# LOC100272402 – proline--tRNA ligase, Zea mays [K7UDG5]

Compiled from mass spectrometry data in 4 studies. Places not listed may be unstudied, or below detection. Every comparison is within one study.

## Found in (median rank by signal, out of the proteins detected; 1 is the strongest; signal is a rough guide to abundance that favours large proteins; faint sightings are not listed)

root (Zea mays with Herbaspirillum seropedicae) [#390 of 1000 (1 study)]
leaf [#490 of 1500 (1 study)]
root [#660 of 1000 (3 studies, 550 to 690)]

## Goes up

leaves of popcorn maize seedlings of the osmotic-sensitive inbred line 1877-3; PEG osmotic stress vs control in sensitive line: 1.6-fold (n=3)